**COS10 (Protein COS10) in Saccharomyces cerevisiae**

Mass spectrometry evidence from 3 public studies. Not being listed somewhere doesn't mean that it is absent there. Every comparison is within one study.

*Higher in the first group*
* wild-type Saccharomyces cerevisiae cells grown in SCD medium | tunicamycin (4 h) vs untreated | quantified only in WT tunicamycin 4 h (n=4)
* whole-cell homogenate of Saccharomyces cerevisiae (strain SSY122) cells grown in SCD medium | 8 mM DTT (2 h) vs untreated | quantified only in DTT (n=3)
* whole-cell homogenate of Saccharomyces cerevisiae (strain SSY122) cells grown in SCD medium | 2 ug/ml tunicamycin (3 h) vs untreated | quantified only in tunicamycin (n=3)
* vacuoles isolated from Saccharomyces cerevisiae cells | vps1 deletion vs wild type | 4.2x (n=3)